## Dolichyl-diphosphooligosaccharide--protein glycosyltransferase subunit 2 (RPN2), Arabidopsis thaliana [Q93Z16]

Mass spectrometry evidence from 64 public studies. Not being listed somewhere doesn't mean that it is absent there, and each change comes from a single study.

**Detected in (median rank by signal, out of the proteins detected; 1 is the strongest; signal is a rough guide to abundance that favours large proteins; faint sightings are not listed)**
* cell suspension culture  no. 380 of 4800 (1 study)
* leaf epidermis (Arabidopsis thaliana with Fusarium graminearum)  no. 380 of 3600 (1 study)
* leaf epidermis  no. 460 of 3700 (1 study)
* root  no. 670 of 5700 (6 studies, 380 to 1100)
* seed  no. 800 of 7800 (1 study)
* cultured cells  no. 650 of 3500 (3 studies, 310 to 910)
* seedling  no. 730 of 3900 (18 studies, middle half 560 to 990)
* dry seed  no. 660 of 2800 (1 study)
* leaf trichomes  no. 410 of 940 (1 study)
* rosette  no. 950 of 4600 (2 studies, 880 to 1000)
* leaf  no. 750 of 2600 (11 studies, middle half 510 to 1100)
* shoot  no. 1000 of 4400 (5 studies, 540 to 2200)
* whole plant  no. 1200 of 4600 (5 studies, 420 to 2300)
* seedling (Arabidopsis thaliana with Actinacidiphila bryophytorum)  no. 840 of 2400 (1 study)
* seedling (Arabidopsis thaliana with Actinacidiphila cocklensis)  no. 980 of 2400 (1 study)
* embryo  no. 880 of 1900 (1 study)
* mature pollen  no. 1500 of 3700 (1 study)

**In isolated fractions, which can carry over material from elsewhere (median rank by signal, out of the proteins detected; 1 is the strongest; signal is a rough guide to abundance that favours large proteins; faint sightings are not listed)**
* leaf, lipid droplets  no. 10 of 140 (1 study)
* inflorescence, nuclei-enriched extract  no. 72 of 3200 (1 study)
* root, plasma membrane  no. 220 of 4800 (1 study)
* chloroplasts  no. 330 of 3700 (1 study)
* seed, polysomes  no. 540 of 5300 (1 study)
* leaf, Golgi apparatus  no. 210 of 730 (1 study)
* leaf nuclei, nuclear extract  no. 320 of 1600 (1 study)
* leaf, membranes  no. 390 of 2000 (2 studies, 190 to 590)
* seed, monosomes  no. 930 of 6300 (1 study)
* leaf, thylakoid membranes  no. 590 of 2000 (1 study)

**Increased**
* rof1 rof2 double mutant vs wild type, both at 22 °C [rof1 rof2 double mutant Arabidopsis thaliana seedlings vs wild-type Arabidopsis thaliana seedlings]: 1.6x (n=3)

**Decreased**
* carbon starvation vs control with carbon [Arabidopsis thaliana Col-0 plants]: 1.8x (n=4)
* nitrogen starvation vs control with nitrogen, in atg7 knockout [Arabidopsis thaliana plants]: 1.9x (n=4)
* carbon starvation vs control with carbon, in atg8 nine-gene mutant [Arabidopsis thaliana plants]: 2.1x (n=4)

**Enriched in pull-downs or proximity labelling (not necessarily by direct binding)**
* YFP-PAD4 pull-down vs YFP alone [GFP-trap pull-downs from rosette leaves of Arabidopsis thaliana 6 h after Pf0-1 avrRps4 infiltration]: 2.7x (n=4)
* SWP73B-YFP pull-down vs YFP-only control [anti-GFP pull-downs from three-week-old Arabidopsis thaliana plants]: 8.3x (n=6)
* SWP73A-YFP pull-down vs YFP-only control [anti-GFP pull-downs from three-week-old Arabidopsis thaliana plants]: 8.2x (n=6)
* SWI3D-YFP pull-down vs YFP-only control [anti-GFP pull-downs from three-week-old Arabidopsis thaliana plants]: 3.3x (n=3)
* Turbo-FMT pull-down vs Turbo-YFP pull-down [streptavidin pull-downs of biotinylated proteins from Arabidopsis thaliana seedlings]: 3.4x (n=3)